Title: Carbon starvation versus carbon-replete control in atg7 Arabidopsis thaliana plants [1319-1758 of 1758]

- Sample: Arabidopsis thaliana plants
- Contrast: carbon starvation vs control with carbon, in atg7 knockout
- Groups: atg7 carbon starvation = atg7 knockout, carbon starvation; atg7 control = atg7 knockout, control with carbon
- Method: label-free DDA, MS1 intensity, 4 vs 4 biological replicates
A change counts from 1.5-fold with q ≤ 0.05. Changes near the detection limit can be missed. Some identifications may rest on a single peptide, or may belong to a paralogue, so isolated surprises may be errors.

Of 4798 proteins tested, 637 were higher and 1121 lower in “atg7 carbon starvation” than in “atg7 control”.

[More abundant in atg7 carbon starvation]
Protein DJ-1 homolog D (DJ1D): 1.5-fold; Glucuronokinase 1 (GLCAK1): 1.5-fold; 50S ribosomal protein L34 (At1g29040): 1.5-fold; Alanine aminotransferase 1, mitochondrial (ALAAT1): 1.5-fold; EMBRYO DEFECTIVE 2799 (At2g39080): 1.5-fold.

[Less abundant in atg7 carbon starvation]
Histone deacetylase 19 (HDA19): 2.1-fold; Threonine--tRNA ligase, chloroplastic/mitochondrial 2 (EMB2761): 2.1-fold; Serine/threonine-protein kinase STY8 (STY8): 2.1-fold; Phosphoglucan, water dikinase, chloroplastic (GWD3): 2.1-fold; Protein COFACTOR ASSEMBLY OF COMPLEX C SUBUNIT B CCB1, chloroplastic (CCB1): 2.1-fold; Probable small nuclear ribonucleoprotein F (At4g30220): 2.1-fold; Urease accessory protein G (UREG): 2.1-fold; Cysteine desulfurase 1, chloroplastic (NFS2): 2.1-fold; Expressed protein (At2g30930): 2.1-fold; Protein disulfide-isomerase LQY1, chloroplastic (LQY1): 2.1-fold; Delta-1-pyrroline-5-carboxylate synthase B (P5CSB): 2.1-fold; Probable protein phosphatase 2C 80 (At5g66720): 2.1-fold; Photosystem II protein D1 (psbA): 2.1-fold; Zinc finger ZPR1-type domain-containing protein (At5g22480): 2.1-fold; Zinc finger CCCH domain-containing protein 21 (At2g20280): 2.1-fold; Nucleosome assembly protein 1;1 (NAP1;1): 2.1-fold; Pyridoxal 5'-phosphate synthase subunit PDX1.3 (PDX13): 2.1-fold; Protein translation factor SUI1 homolog 1 (At4g27130): 2.1-fold; Flavin-containing monooxygenase FMO GS-OX1 (FMOGS-OX1): 2.1-fold; Probable pectinesterase/pectinesterase inhibitor 44 (PME44): 2.1-fold.
ATPase 2, plasma membrane-type (AHA2): 2.1-fold; DEK domain-containing chromatin-associated protein 3 (DEK3): 2-fold; Uncharacterized protein At3g62530 (At3g62530): 2-fold; Plant UBX domain-containing protein 4 (PUX4): 2-fold; Indole glucosinolate O-methyltransferase 4 (IGMT4): 2-fold; UDP-glucose 6-dehydrogenase 3 (UGD3): 2-fold; Signal recognition particle subunit SRP54, chloroplastic (FFC): 2-fold; Pulmonary surfactant-associated protein B (At5g01800): 2-fold; Dynamin-related protein 3B (DRP3B): 2-fold; Ribulose bisphosphate carboxylase/oxygenase activase, chloroplastic (RCA): 2-fold; Uncharacterized protein At2g23090 (At2g23090): 2-fold; Golgin candidate 5 (GC5): 2-fold; Flowering locus K homology domain (FLK): 2-fold; Alanine-tRNA ligase (At2g45060): 2-fold; Probable methyltransferase PMT2 (At1g26850): 2-fold; Leucine-rich repeat protein 2 (LRR2): 2-fold; Eukaryotic translation initiation factor 4G (EIF4G): 2-fold; Fibrillin-5, chloroplastic (FBN5): 2-fold; Arabidopsis thaliana EH domain containing protein 1 (At1g20760): 2-fold; Chaperone protein dnaJ 3 (ATJ3): 2-fold.
AT3G11950.3: 2-fold; NAD(P)H-quinone oxidoreductase subunit I, chloroplastic (ndhI): 2-fold; Rhodanese-like domain-containing protein 4, chloroplastic (STR4): 2-fold; Serine carboxypeptidase-like 7 (SCPL7): 2-fold; Protoporphyrinogen oxidase 2, chloroplastic/mitochondrial (PPOX2): 2-fold; Threonylcarbamoyl-AMP synthase (At3g01920): 2-fold; Phosphatidate cytidylyltransferase, mitochondrial (At3g47630): 2-fold; ABC transporter F family member 1 (ABCF1): 2-fold; Probable pre-mRNA-splicing factor ATP-dependent RNA helicase DEAH3 (At2g47250): 2-fold; At2g46540/F11C10.23 (At2g46540): 2-fold; Oligouridylate-binding protein 1C (UBP1C): 2-fold; Arogenate dehydratase/prephenate dehydratase 2, chloroplastic (ADT2): 2-fold; ATP sulfurylase 2 (APS2): 2-fold; RGG repeats nuclear RNA binding protein B (RGGB): 2-fold; HnRNP-like protein (At4g26650): 2-fold; Protein MOR1 (MOR1): 2-fold; Early nodulin-like protein 9 (ENODL9): 2-fold; Adenylosuccinate lyase (At4g18440): 2-fold; ABC transporter G family member 36 (ABCG36): 2-fold; Exosome complex component RRP41-like (RRP41L): 2-fold.
Pre-mRNA-processing-splicing factor 8A (PRP8A): 2-fold; tRNA dimethylallyltransferase 9 (IPT9): 2-fold; Protein STRUBBELIG-RECEPTOR FAMILY 6 (SRF6): 2-fold; Calponin-like domain protein (At1g20970): 2-fold; Mitochondrial import inner membrane translocase subunit TIM8 (TIM8): 2-fold; DExH-box ATP-dependent RNA helicase DExH15 chloroplastic (ISE2): 2-fold; E3 ubiquitin-protein ligase BRE1-like 1 (HUB1): 2-fold; PTI1-like tyrosine-protein kinase 1 (PTI11): 2-fold; Flavin-containing monooxygenase FMO GS-OX3 (FMOGS-OX3): 2-fold; ESCRT-related protein CHMP1B (CHMP1B): 2-fold; Phosphoenolpyruvate/phosphate translocator 1, chloroplastic (PPT1): 2-fold; Protein TIC 100 (TIC100): 2-fold; rRNA 2'-O-methyltransferase fibrillarin 1 (FIB1): 2-fold; Sm-like protein LSM4 (LSM4): 2-fold; Calcium-transporting ATPase 1, endoplasmic reticulum-type (ECA1): 2-fold; Chaperone protein ClpB3, chloroplastic (CLPB3): 2-fold; Polyadenylate-binding protein RBP45B (RBP45B): 2-fold; Protein GRIP (GRIP): 2-fold; Heparanase-like protein 1 (At5g07830): 2-fold; AT4g00090/F6N15_8 (At4g00090): 2-fold.
cytochrome P450, family 706, subfamily A, polypeptide 1 (At4g22690): 2-fold; Glucose-induced degradation-like protein (At2g37680): 2-fold; Cytoplasmic tRNA 2-thiolation protein 2 (CTU2): 2-fold; TrmE-type G domain-containing protein (At1g78010): 2-fold; UDP-glucose 6-dehydrogenase 2 (UGD2): 2-fold; Chitinase-like protein 1 (CTL1): 2-fold; Ras-related protein RABA2a (RABA2A): 2-fold; Plastidal glycolate/glycerate translocator 1, chloroplastic (PLGG1): 1.9-fold; Chloroplast stem-loop binding protein of 41 kDa b, chloroplastic (CSP41B): 1.9-fold; Non-specific lipid transfer protein GPI-anchored 13 (LTPG13): 1.9-fold; AT3G52230.1: 1.9-fold; Glutaredoxin-like protein (At4g08280): 1.9-fold; Probable pectin methyltransferase QUA2 (QUA2): 1.9-fold; Probable calcium-binding protein CML20 (CML20): 1.9-fold; Kunitz trypsin inhibitor 1 (KTI1): 1.9-fold; AT4G16330.2: 1.9-fold; Dynein light chain (At4g15930): 1.9-fold; Serine/threonine-protein phosphatase PP1 isozyme 1 (TOPP1): 1.9-fold; Cytochrome b559 subunit alpha (psbE): 1.9-fold; 26S proteasome regulatory subunit 6A homolog B (RPT5B): 1.9-fold.
Cytochrome B5-like protein (CB5LP): 1.9-fold; KDEL-tailed cysteine endopeptidase CEP3 (CEP3): 1.9-fold; Cold shock protein 1 (CSP1): 1.9-fold; (thale cress) hypothetical protein (At1g28510): 1.9-fold; Signal peptidase complex subunit 2 (At2g39960): 1.9-fold; Vacuolar-sorting receptor 1 (VSR1): 1.9-fold; GrpE protein homolog 1, mitochondrial (Mge1): 1.9-fold; Reticulon-like protein B5 (RTNLB5): 1.9-fold; Peptide methionine sulfoxide reductase B1, chloroplastic (MSRB1): 1.9-fold; nuclear Dbf2-related 8 (At5g09890): 1.9-fold; Protein DA1-related 1 (DAR1): 1.9-fold; Thioredoxin F1, chloroplastic (At3g02730): 1.9-fold; Phototropin-1 (PHOT1): 1.9-fold; Mitogen-activated protein kinase kinase 5 (MKK5): 1.9-fold; Trigger factor-like protein TIG, Chloroplastic (TIG): 1.9-fold; DJ-1 protein homolog F (DJ1F): 1.9-fold; 110 kDa U5 small nuclear ribonucleoprotein component CLO (CLO): 1.9-fold; Oleoyl-acyl carrier protein thioesterase 2, chloroplastic (FATA2): 1.9-fold; Delta-aminolevulinic acid dehydratase 1, chloroplastic (HEMB1): 1.9-fold; EMBRYO DEFECTIVE 2785 (At2g31060): 1.9-fold.
DNA-directed RNA polymerases II, IV and V subunit 9B (NRPB9B): 1.9-fold; (thale cress) hypothetical protein (At5g64400): 1.9-fold; Non-specific lipid transfer protein GPI-anchored 5 (LTPG5): 1.9-fold; PsbP domain-containing protein 5, chloroplastic (PPD5): 1.9-fold; S-adenosyl-L-methionine-dependent methyltransferases superfamily protein (At3g60910): 1.9-fold; Glucan endo-1,3-beta-glucosidase 3 (At2g01630): 1.9-fold; 1,4-alpha-glucan-branching enzyme 2-2, chloroplastic/amyloplastic (SBE2.2): 1.9-fold; tRNase Z TRZ3, mitochondrial (TRZ3): 1.9-fold; MUtant, Snc1-Enhancing, 7 (AT5G46020.1): 1.9-fold; Cathepsin B-like protease 2 (CATHB2): 1.9-fold; Eukaryotic translation initiation factor 3 subunit C (TIF3C1): 1.9-fold; Acetylornithine aminotransferase, chloroplastic/mitochondrial (WIN1): 1.9-fold; Glutathione S-transferase U8 (GSTU8): 1.9-fold; Elongation factor P (EF-P) family protein (At4g26310): 1.9-fold; Protein argonaute 10 (AGO10): 1.9-fold; ATP synthase subunit b, chloroplastic (atpF): 1.9-fold; Probable gamma-glutamyl hydrolase 3 (GGH3): 1.9-fold; Glutamate-1-semialdehyde 2,1-aminomutase 2, chloroplastic (GSA2): 1.9-fold; Protein disulfide-isomerase like 2-2 (PDIL2-2): 1.9-fold; Tubulin beta-1 chain (TUBB1): 1.9-fold.
Mitochondrial import receptor subunit TOM9-2 (TOM9-2): 1.9-fold; Protein TIC 20-II, chloroplastic (TIC20-II): 1.9-fold; AT4g12340/T4C9_180 (At4g12340): 1.9-fold; Galactolipid galactosyltransferase SFR2, chloroplastic (SFR2): 1.8-fold; Stearoyl-[acyl-carrier-protein] 9-desaturase 5, chloroplastic (S-ACP-DES5): 1.8-fold; Phospho-2-dehydro-3-deoxyheptonate aldolase 2, chloroplastic (DHS2): 1.8-fold; Nuclear pore complex protein NUP43 (NUP43): 1.8-fold; WD repeat-containing protein GTS1 (GTS1): 1.8-fold; ATP synthase subunit a, chloroplastic (atpI): 1.8-fold; Protein HLB1 (HLB1): 1.8-fold; Casein kinase II subunit alpha-1 (CKA1): 1.8-fold; Brefeldin A-inhibited guanine nucleotide-exchange protein 3 (BIG3): 1.8-fold; AT2G20930 protein (At2g20930): 1.8-fold; cAMP-regulated phosphoprotein 19-related protein (At1g69510): 1.8-fold; S-adenosylmethionine synthase 2 (SAM2): 1.8-fold; 2-oxoadipate dioxygenase/decarboxylase (At1g27030): 1.8-fold; La-related protein 1A (LARP1A): 1.8-fold; Protein farnesyltransferase subunit beta (FTB): 1.8-fold; At4g34412 (At4g34412): 1.8-fold; Ribulose bisphosphate carboxylase small subunit 1B, chloroplastic (RBCS-1B): 1.8-fold.
S-adenosylmethionine synthase 1 (SAM1): 1.8-fold; Protein Iojap, chloroplastic (IJ): 1.8-fold; YlmG homolog protein 1-1, chloroplastic (YLMG1-1): 1.8-fold; Small nuclear ribonucleoprotein SmD3a (SMD3A): 1.8-fold; Putative transferase At1g60990, chloroplastic (At1g60990): 1.8-fold; S-adenosylmethionine synthase 3 (METK3): 1.8-fold; Prefoldin subunit 1 (PFD1): 1.8-fold; Hydroxyethylthiazole kinase (THIM): 1.8-fold; Shikimate O-hydroxycinnamoyltransferase (HST): 1.8-fold; Probable ADP-ribosylation factor GTPase-activating protein AGD9 (AGD9): 1.8-fold; Probable polyamine oxidase 5 (PAO5): 1.8-fold; Tubulin alpha-6 chain (TUBA6): 1.8-fold; Eukaryotic translation initiation factor NCBP (NCBP): 1.8-fold; UDP-glucose 6-dehydrogenase 4 (UGD4): 1.8-fold; Sucrase-like protein (At4g26620): 1.8-fold; NSP (nuclear shuttle protein)-interacting GTPase (At4g13350): 1.8-fold; Two pore calcium channel protein 1 (TPC1): 1.8-fold; Monothiol glutaredoxin-S14, chloroplastic (GRXS14): 1.8-fold; Caffeoyl-CoA O-methyltransferase 1 (CCOAOMT1): 1.8-fold; evolutionarily conserved C-terminal region 5 (At3g13060): 1.8-fold.
Polyketide cyclase / dehydrase and lipid transport protein (At4g01650): 1.8-fold; Pyruvate dehydrogenase E1 component subunit beta-2, chloroplastic (PDH-E1 BETA): 1.8-fold; Glycoside hydrolase family 19 catalytic domain-containing protein (At4g01700): 1.8-fold; Phosphoserine phosphatase, chloroplastic (PSP): 1.8-fold; Aspartokinase 1, chloroplastic (AK1): 1.8-fold; Nuclear transport factor 2 (NTF2): 1.8-fold; Protein yippee-like At3g11230 (At3g11230): 1.8-fold; V-type proton ATPase subunit d2 (VHA-d2): 1.8-fold; Actin-depolymerizing factor 1 (ADF1): 1.8-fold; Glutamyl-tRNA(Gln) amidotransferase subunit A, chloroplastic/mitochondrial (GATA): 1.8-fold; Vacuolar protein sorting-associated protein 35B (VPS35B): 1.8-fold; Valine--tRNA ligase, chloroplastic/mitochondrial 2 (EMB2247): 1.8-fold; Neutral ceramidase 1 (NCER1): 1.8-fold; Histone-lysine N-methyltransferase ASHR2 (ASHR2): 1.8-fold; Carotenoid 9,10(9',10')-cleavage dioxygenase 1 (CCD1): 1.8-fold; Probable aldo-keto reductase 5 (At1g60730): 1.8-fold; 3-isopropylmalate dehydratase small subunit 3 (SSU3): 1.8-fold; Alpha/beta-Hydrolases superfamily protein (At2g18245): 1.8-fold; SKU5 similar 17 (AT5G66920.1): 1.8-fold; pEARLI1-like lipid transfer protein 1 (AZI1): 1.8-fold.
Outer envelope protein 61 (OEP61): 1.8-fold; Monofunctional riboflavin biosynthesis protein RIBA 2, chloroplastic (RIBA2): 1.8-fold; Calmodulin-like protein 10 (CML10): 1.8-fold; Carbamoyl phosphate synthase small chain, chloroplastic (CARA): 1.8-fold; (thale cress) hypothetical protein (At1g78150): 1.8-fold; Coiled-coil domain-containing protein (At1g16210): 1.8-fold; Clathrin interactor EPSIN 1 (EPSIN1): 1.8-fold; NAD(P)-binding Rossmann-fold superfamily protein (At5g15910): 1.7-fold; conserved in ciliated species and in the land plants 1 (At2g34560): 1.7-fold; Folylpolyglutamate synthase (FPGS2): 1.7-fold; Zinc protease PQQL-like (At5g56730): 1.7-fold; Serine acetyltransferase 5 (SAT5): 1.7-fold; Probable xyloglucan endotransglucosylase/hydrolase protein 7 (XTH7): 1.7-fold; small nuclear ribonucleoprotein associated protein B (At4g20440): 1.7-fold; Probable protein phosphatase 2C 22 (At2g25620): 1.7-fold; Ribose-phosphate pyrophosphokinase 1, chloroplastic (PRS1): 1.7-fold; Phosphoglycerate kinase 2, chloroplastic (At1g56190): 1.7-fold; AT2G35660.1: 1.7-fold; DCD (Development and Cell Death) domain protein (At5g61910): 1.7-fold; Protein transport protein SEC24 B (SEC24B): 1.7-fold.
AT4g39150/T22F8_50 (At4g39150): 1.7-fold; CobW C-terminal domain-containing protein (At1g26520): 1.7-fold; Regulator of nonsense transcripts 1 homolog (UPF1): 1.7-fold; Asparagine synthetase [glutamine-hydrolyzing] 3 (ASN3): 1.7-fold; Uroporphyrinogen decarboxylase 2, chloroplastic (HEME2): 1.7-fold; Dual specificity protein kinase YAK1 homolog (YAK1): 1.7-fold; Peroxidase 15 (PER15): 1.7-fold; Dynamin-2A (DRP2A): 1.7-fold; Rubisco accumulation factor 1.2, chloroplastic (RAF1.2): 1.7-fold; indole-3-glycerol-phosphate synthase (At5g48220): 1.7-fold; Ribonuclease III domain-containing protein RNC1, chloroplastic (RNC1): 1.7-fold; Ribulose bisphosphate carboxylase small subunit 3B, chloroplastic (RBCS-3B): 1.7-fold; stress induced factor 1 (At1g51840): 1.7-fold; Thioredoxin-like 2-2, chloroplastic (At4g29670): 1.7-fold; Vacuolar-sorting receptor 3 (VSR3): 1.7-fold; Uncharacterized protein (At3g53560): 1.7-fold; Phragmoplastin DRP1C (DRP1C): 1.7-fold; Eukaryotic translation initiation factor 3 subunit M (At3g02200): 1.7-fold; Alpha-glucan water dikinase 1, chloroplastic (GWD1): 1.7-fold; (thale cress) hypothetical protein (At1g24610): 1.7-fold.
ELKS/Rab6-interacting/CAST family protein (At1g03290): 1.7-fold; Protein CHLORORESPIRATORY REDUCTION 6, chloroplastic (CRR6): 1.7-fold; Ribonuclease TUDOR 1 (TSN1): 1.7-fold; Ribulose bisphosphate carboxylase small subunit 1A, chloroplastic (RBCS-1A): 1.7-fold; Pre-mRNA-processing factor 39-1 (PRP39-1): 1.7-fold; Small nuclear ribonucleoprotein SmD3b (SMD3B): 1.7-fold; Heat shock protein 90-5, chloroplastic (HSP90-5): 1.7-fold; Nuclear cap-binding protein subunit 1 (ABH1): 1.7-fold; Protease Do-like 7 (DEGP7): 1.7-fold; Dicarboxylate transporter 1, chloroplastic (DIT1): 1.7-fold; AT3g15350/K7L4_15 (At3g15350): 1.7-fold; Probable aquaporin PIP2-6 (PIP2-6): 1.7-fold; Fructose-bisphosphate aldolase 1, chloroplastic (FBA1): 1.7-fold; Probable ribosome-binding factor A, chloroplastic (At4g34730): 1.7-fold; ATP synthase subunit delta, chloroplastic (ATPD): 1.7-fold; Fructose-1,6-bisphosphatase 1, chloroplastic (CFBP1): 1.7-fold; Cytochrome b561 and DOMON domain-containing protein At3g25290 (At3g25290): 1.7-fold; Long chain acyl-CoA synthetase 9, chloroplastic (LACS9): 1.7-fold; Trifunctional UDP-glucose 4,6-dehydratase/UDP-4-keto-6-deoxy-D-glucose 3,5-epimerase/UDP-4-keto-L-rhamnose-reductase RHM3 (RHM3): 1.7-fold; Protein TIC110, chloroplastic (TIC110): 1.7-fold.
3-phosphoshikimate 1-carboxyvinyltransferase, chloroplastic (At2g45300): 1.7-fold; WPP domain-containing protein 1 (WPP1): 1.7-fold; Translation initiation factor IF3-2, chloroplastic (IF3-2): 1.7-fold; Ras-related protein RABF1 (RABF1): 1.7-fold; Protein FREE1 (FREE1): 1.7-fold; Glycerol-3-phosphate acyltransferase, chloroplastic (ATS1): 1.7-fold; Elongator complex protein 2 (ELP2): 1.7-fold; Vacuolar-sorting receptor 7 (VSR7): 1.7-fold; Oleoyl-acyl carrier protein thioesterase 1, chloroplastic (FATA): 1.7-fold; PsbP-like protein 1, chloroplastic (PPL1): 1.7-fold; Intermediate cleaving peptidase 55, mitochondrial (ICP55): 1.7-fold; Eukaryotic translation initiation factor 3 subunit E (TIF3E1): 1.7-fold; Translation machinery-associated protein 22 (At5g11900): 1.7-fold; [Fructose-bisphosphate aldolase]-lysine N-methyltransferase, chloroplastic (LSMT-L): 1.7-fold; Translation initiation factor eIF2B subunit gamma (At5g19485): 1.7-fold; V-type proton ATPase subunit d1 (VHA-d1): 1.7-fold; Oxysterol-binding protein-related protein 3B (ORP3B): 1.7-fold; Nuclear pore complex protein NUP50B (NUP50B): 1.7-fold; eukaryotic translation initiation factor 3G1 (At3g11400): 1.7-fold; Porphobilinogen deaminase, chloroplastic (HEMC): 1.7-fold.
Oxidoreductase (AT2G46890): 1.7-fold; Cytochrome-c oxidase/ electron carrier (At4g21105): 1.7-fold; Protein transport protein SEC16A homolog (MAG5): 1.7-fold; TatD related DNase (At5g17570): 1.7-fold; Protein disulfide isomerase pTAC5, chloroplastic (PTAC5): 1.7-fold; Eukaryotic translation initiation factor 4E-1 (EIF4E1): 1.7-fold; Phosphoacetylglucosamine mutase (DRT101): 1.7-fold; 3-isopropylmalate dehydratase large subunit, chloroplastic (IIL1): 1.7-fold; Protein RETICULATA-RELATED 4, chloroplastic (RER4): 1.7-fold; SVB-like (At1g09310): 1.6-fold; Cysteine-rich receptor-like protein kinase 29 (CRK29): 1.6-fold; AT3G50590.1: 1.6-fold; non-specific serine/threonine protein kinase (At5g26110): 1.6-fold; Mitochondrial import receptor subunit TOM20-2 (TOM20-2): 1.6-fold; Eukaryotic translation initiation factor 3 subunit F (TIF3F1): 1.6-fold; At2g27680/F15K20.22 (At2g27680): 1.6-fold; (thale cress) hypothetical protein (At5g24165): 1.6-fold; Chloroplast GrpE 2 (AT1G36390.2): 1.6-fold; Uncharacterized protein (At1g48460): 1.6-fold; Germin-like protein subfamily 3 member 3 (GER3): 1.6-fold.
Large ribosomal subunit protein eL33z (RPL35AB): 1.6-fold; Protein TIC 40, chloroplastic (TIC40): 1.6-fold; Protein VAC14 homolog (VAC14): 1.6-fold; AT5G44470.1: 1.6-fold; GTP-binding protein 1 (AT5G52210.1): 1.6-fold; Tubulin-folding cofactor E (TFCE): 1.6-fold; Allene oxide cyclase 2, chloroplastic (AOC2): 1.6-fold; Fructose-bisphosphate aldolase 2, chloroplastic (FBA2): 1.6-fold; Eukaryotic translation initiation factor isoform 4G-1 (EIF(ISO)4G1): 1.6-fold; Heat shock factor-binding protein (HSBP): 1.6-fold; Heat shock 70 kDa protein 9, mitochondrial (HSP70-9): 1.6-fold; Embryo-specific protein ATS3A (ATS3A): 1.6-fold; NADP-dependent malic enzyme 4, chloroplastic (NADP-ME4): 1.6-fold; Glutamine synthetase, chloroplastic/mitochondrial (GLN2): 1.6-fold; DNA-directed RNA polymerase I subunit 1 (NRPA1): 1.6-fold; Protein-lysine N-methyltransferase At3g58470 (At3g58470): 1.6-fold; AT5G42150.1: 1.6-fold; Lectin-like protein At3g16530 (At3g16530): 1.6-fold; Uncharacterized protein (At5g03660): 1.6-fold; NAD(P)H-quinone oxidoreductase subunit J, chloroplastic (ndhJ): 1.6-fold.
Thioredoxin M4, chloroplastic (At3g15360): 1.6-fold; WD-40 repeat-containing protein MSI3 (MSI3): 1.6-fold; Fasciclin-like arabinogalactan protein 11 (FLA11): 1.6-fold; Myb/SANT-like DNA-binding domain protein (At3g32904): 1.6-fold; Elongation factor-like 1 (At3g22980): 1.6-fold; Syntaxin-121 (SYP121): 1.6-fold; SKU5-similar 6, SKU5 SIMILAR 6 (At1g41830): 1.6-fold; Uncharacterized protein At3g52155, chloroplastic (At3g52155): 1.6-fold; rRNA methyltransferase 1, mitochondrial (At2g19870): 1.6-fold; Multiple organellar RNA editing factor 2, chloroplastic (MORF2): 1.6-fold; Protein misato homolog 1 (At4g37190): 1.6-fold; AP-2 complex subunit alpha-2 (ALPHAC-AD): 1.6-fold; Eukaryotic translation initiation factor 3 subunit J (At1g66070): 1.6-fold; Large ribosomal subunit protein eL20z (RPL18A1): 1.6-fold; V-type proton ATPase subunit a3 (VHA-a3): 1.6-fold; AT5g42220/K5J14_2 (At5g42220): 1.6-fold; At1g10590/F20B24_1 (At1g10590): 1.6-fold; Protein PIGMENT DEFECTIVE 338, chloroplastic (PDE338): 1.6-fold; Dynamin-2B (DRP2B): 1.6-fold; TORTIFOLIA 2, tubulin alpha-4 chain (At1g04820): 1.6-fold.
Cytoplasmic 60S subunit biogenesis factor REI1 homolog 2 (REIL2): 1.6-fold; Ribulose bisphosphate carboxylase large chain (rbcL): 1.6-fold; At4g24330 (At4g24330): 1.6-fold; CBS domain-containing protein CBSX1, chloroplastic (CBSX1): 1.6-fold; Eukaryotic translation initiation factor 2A (At1g73180): 1.6-fold; PLATINUM SENSITIVE 2 LIKE, Suppressor of MEK 1 (AT3G06670.2): 1.6-fold; UDP-glycosyltransferase 75B2 (UGT75B2): 1.6-fold; Mitochondrial import inner membrane translocase subunit TIM10 (TIM10): 1.6-fold; Polyadenylate-binding protein 8 (PAB8): 1.6-fold; Carboxyltransferase Interactor1 (At1g42960): 1.6-fold; MA3 DOMAIN-CONTAINING TRANSLATION REGULATORY FACTOR 2 (MRF2): 1.6-fold; Probable protein phosphatase 2C 69 (At5g10740): 1.6-fold; Eukaryotic translation initiation factor 3 subunit H (TIF3H1): 1.6-fold; S-adenosyl-L-methionine-dependent tRNA 4-demethylwyosine synthase (TYW1): 1.6-fold; 2-methyl-6-phytyl-1,4-hydroquinone methyltransferase, chloroplastic (VTE3): 1.6-fold; tRNA-dihydrouridine(16/17) synthase [NAD(P)(+)] (At5g67220): 1.6-fold; Eukaryotic translation initiation factor 3 subunit B (TIF3B1): 1.6-fold; Alkaline/neutral invertase E, chloroplastic (INVE): 1.6-fold; 2-oxoglutarate (2OG) and Fe(II)-dependent oxygenase superfamily protein (At3g19000): 1.6-fold; ZUOTIN-RELATED FACTOR 1b, gonidialess A/Zuotin related factor A2, gonidialess A/Zuotin related factor A1 (At5g06110): 1.6-fold.
Quinolinate synthase, chloroplastic (QS): 1.6-fold; 187-kDa microtubule-associated protein AIR9 (AIR9): 1.6-fold; Ribonuclease TUDOR 2 (TSN2): 1.6-fold; Apoptosis inhibitory protein 5 (API5) (At2g34040): 1.6-fold; Probable dolichyl-diphosphooligosaccharide--protein glycosyltransferase subunit 3B (OST3B): 1.6-fold; Uncharacterized protein At1g03900 (At1g03900): 1.6-fold; At3g10405 (At3g10405): 1.6-fold; Protein STRICTOSIDINE SYNTHASE-LIKE 8 (SSL8): 1.6-fold; Polyadenylate-binding protein-interacting protein 10 (CID10): 1.6-fold; AT1G29310.1: 1.6-fold; Protein RETICULATA-RELATED 3, chloroplastic (RER3): 1.6-fold; conserved peptide upstream open reading frame 5 (AT1G75388.1): 1.6-fold; 21.7 kDa class VI heat shock protein (HSP21.7): 1.6-fold; Stromal cell-derived factor 2-like protein (SDF2): 1.6-fold; Transducin/WD40 repeat-like superfamily protein (At4g18905): 1.6-fold; Uncharacterized protein (At2g37400): 1.6-fold; 3-oxoacyl-[acyl-carrier-protein] reductase, chloroplastic (At1g24360): 1.6-fold; Vacuolar protein sorting-associated protein 51 homolog (VPS51): 1.6-fold; Oxygen-evolving enhancer protein 3-1, chloroplastic (PSBQ1): 1.6-fold; RNA-binding protein Y14 (Y14): 1.6-fold.
Aspartyl protease family protein 2 (APF2): 1.6-fold; Farnesoic acid carboxyl-O-methyltransferase (FAMT): 1.6-fold; At5g18940 (At5g18940): 1.6-fold; Lysine--tRNA ligase, cytoplasmic (At3g11710): 1.6-fold; Polyadenylate-binding protein RBP45C (RBP45C): 1.6-fold; Glucose-6-phosphate 1-dehydrogenase 2, chloroplastic (G6PD2): 1.6-fold; (thale cress) hypothetical protein (At5g19140): 1.5-fold; Protein DGS1, mitochondrial (DGS1): 1.5-fold; Alanine--tRNA ligase, chloroplastic/mitochondrial (EMB86): 1.5-fold; NEDD8-conjugating enzyme Ubc12 (RCE1): 1.5-fold; Ribulose-5-phosphate-3-epimerase, chloroplastic (RPE): 1.5-fold; Actin-depolymerizing factor 4 (ADF4): 1.5-fold; Mitochondrial import inner membrane translocase subunit TIM13 (TIM13): 1.5-fold; Sedoheptulose-1,7-bisphosphatase, chloroplastic (At3g55800): 1.5-fold; Outer envelope pore protein 24B, chloroplastic (OEP24B): 1.5-fold; (thale cress) hypothetical protein (At2g35605): 1.5-fold; Protein DUF642 L-GALACTONO-1,4-LACTONE-RESPONSIVE GENE 1 (DGR1): 1.5-fold; AT5G44020.1: 1.5-fold; Probable sucrose-phosphatase 2 (SPP2): 1.5-fold; ARM repeat superfamily protein (At5g36230): 1.5-fold.
Glutamyl-tRNA(Gln) amidotransferase subunit C, chloroplastic/mitochondrial (GATC): 1.5-fold; S1 RNA-binding ribosomal protein 1 (AT3G23700.1): 1.5-fold; UDP-D-apiose/UDP-D-xylose synthase 1 (AXS1): 1.5-fold; 5-enolpyruvylshikimate-3-phosphate synthase (AT1G48860.1): 1.5-fold; NADPH-dependent alkenal/one oxidoreductase, chloroplastic (AOR): 1.5-fold; Purple acid phosphatase 17 (PAP17): 1.5-fold; tetratricopeptide repeat 8 (At4g08320): 1.5-fold; V-type proton ATPase subunit D (VHA-D): 1.5-fold; Protein PROTON GRADIENT REGULATION 5, chloroplastic (PGR5): 1.5-fold; Thioredoxin domain-containing protein PLP3B (PLP3B): 1.5-fold; Eukaryotic translation initiation factor 3 subunit K (TIF3K1): 1.5-fold; Outer envelope pore protein 16-1, chloroplastic (OEP161): 1.5-fold; Serine hydroxymethyltransferase 3, chloroplastic (SHM3): 1.5-fold; Trifunctional UDP-glucose 4,6-dehydratase/UDP-4-keto-6-deoxy-D-glucose 3,5-epimerase/UDP-4-keto-L-rhamnose-reductase RHM1 (RHM1): 1.5-fold; Cytosolic sulfotransferase 16 (SOT16): 1.5-fold; Anamorsin homolog (At5g18400): 1.5-fold; Pyrophosphate-energized vacuolar membrane proton pump 1 (AVP1): 1.5-fold; V-type proton ATPase subunit B2 (VHA-B2): 1.5-fold; Receptor protein kinase TMK1 (TMK1): 1.5-fold; Vacuolar protein sorting-associated protein 54, chloroplastic (VPS54): 1.5-fold.
SNF1-related protein kinase regulatory subunit gamma-1-like (CBSCBS2): 1.5-fold; At2g28430/T1B3.5 (At2g28430): 1.5-fold; Probable protein phosphatase 2C 26 (At2g30170): 1.5-fold; Adenylate kinase 2, chloroplastic (At5g47840): 1.5-fold; Carbamoyl phosphate synthase arginine-specific large chain, chloroplastic (CARB): 1.5-fold; Septum site-determining protein minD homolog, chloroplastic (MIND1): 1.5-fold; TOG domain-containing protein (At5g14790): 1.5-fold; Tubulin beta-4 chain (TUBB4): 1.5-fold; Thioredoxin F2, chloroplastic (At5g16400): 1.5-fold; Uncharacterized protein At2g12400 (At2g12400): 1.5-fold; Protein METHYLENE BLUE SENSITIVITY 2 (MBS2): 1.5-fold; Bud siteselection protein 13 (AT1G31870.1): 1.5-fold; Nascent polypeptide-associated complex subunit alpha-like protein 4 (At4g10480): 1.5-fold; DEAD-box ATP-dependent RNA helicase 26 (RH26): 1.5-fold; Eukaryotic initiation factor 4A-III homolog (EIF4A3): 1.5-fold.